# Endosome-enriched fractions of human Saos-2 osteosarcoma cells with and without the endocytic receptor uPARAP

uPARAP, encoded by MRC2, is an endocytic receptor of the mannose receptor family that binds collagens and delivers them to lysosomes for degradation. It was removed from Saos-2 osteosarcoma cells by CRISPR/Cas9 editing, and endosome-enriched fractions from knockout and unedited cells were compared. The goal was to find ligands that depend on uPARAP for uptake into endosomes.

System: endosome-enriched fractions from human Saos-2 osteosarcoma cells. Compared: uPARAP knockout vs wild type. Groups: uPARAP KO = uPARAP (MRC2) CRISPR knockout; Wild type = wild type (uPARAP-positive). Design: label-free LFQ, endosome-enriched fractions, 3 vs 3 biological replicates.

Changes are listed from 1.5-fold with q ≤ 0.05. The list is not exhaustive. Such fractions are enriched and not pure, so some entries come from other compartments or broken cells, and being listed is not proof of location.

Of 1057 proteins compared, none was higher and 1 lower in “uPARAP KO” than in “Wild type”.

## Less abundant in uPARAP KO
Mrc2 (C-type mannose receptor 2): 7.8×, 3/3 agree.

uPARAP itself was strongly reduced in the knockout fractions, about 7.8-fold. Some uPARAP signal was still detected in the knockout, at a much reduced level. The three replicates per group are parallel cultures of a single cell line.